== Uncharacterized protein (LOC100811209), Glycine max ==

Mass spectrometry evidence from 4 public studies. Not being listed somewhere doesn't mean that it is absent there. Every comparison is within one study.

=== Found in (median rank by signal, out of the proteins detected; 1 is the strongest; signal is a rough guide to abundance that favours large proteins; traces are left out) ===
- root: #200 of 5500 (1 study)
- radicle: #210 of 3100 (1 study)
- alternative protein food: #1100 of 4300 (1 study)
- seed: #1800 of 3500 (1 study)

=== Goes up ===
- 50 mM CaCl2 vs water [radicles of germinating soybean seeds]: 1.5-fold (n=3)